## I79_003356 – Aspartyl-tRNA synthetase, cytoplasmic, Cricetulus griseus [G3GZR1]

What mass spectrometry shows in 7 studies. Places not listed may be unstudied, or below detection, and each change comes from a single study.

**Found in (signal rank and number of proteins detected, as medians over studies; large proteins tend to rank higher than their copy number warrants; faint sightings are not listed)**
  CHO-K1 cells [no. 260 of 3700 (4 studies, 130 to 310)]
  CHO-K1GS cells [no. 330 of 4700 (1 study)]
  CHO cells [no. 280 of 1100 (1 study)]
  V79 cells [no. 620 of 2200 (1 study)]

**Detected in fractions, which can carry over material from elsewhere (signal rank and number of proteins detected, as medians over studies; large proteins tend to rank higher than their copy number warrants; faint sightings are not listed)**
  CHO cells, subcellular fractions pooled [no. 510 of 4600 (1 study)]

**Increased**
  day 7 vs day 3 of fed-batch cultivation, in CHO-K1 cells from 2 L bioreactor fed-batch cultivations: 1.7× (n=3)